# HYOU1 (Hypoxia up-regulated 1), Canis lupus [E2RB31]

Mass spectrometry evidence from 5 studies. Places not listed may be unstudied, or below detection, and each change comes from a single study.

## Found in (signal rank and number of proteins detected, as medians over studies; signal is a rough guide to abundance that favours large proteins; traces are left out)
- SI-6 cells (Canis lupus familiaris with Influenza A virus) [no. 300 of 1300 (1 study)]
- endothelial colony-forming cells [no. 720 of 7200 (1 study)]
- MDCK cells (Canis lupus familiaris with Influenza A virus) [no. 330 of 1300 (1 study)]
- mammary tumor [no. 590 of 2000 (1 study)]

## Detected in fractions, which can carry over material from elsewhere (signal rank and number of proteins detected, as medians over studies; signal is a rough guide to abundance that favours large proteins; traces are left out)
- jejunum, mucus [no. 520 of 3500 (1 study)]
- ileum, mucus [no. 500 of 3100 (1 study)]
- duodenum, mucus [no. 640 of 3300 (1 study)]
- distal colon, mucus [no. 700 of 3600 (1 study)]
- proximal colon, mucus [no. 720 of 3200 (1 study)]

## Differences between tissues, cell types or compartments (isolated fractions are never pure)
- SEC fraction 3 vs SEC fraction 5 [pooled cerebrospinal fluid from dogs]: 10× lower (n=3)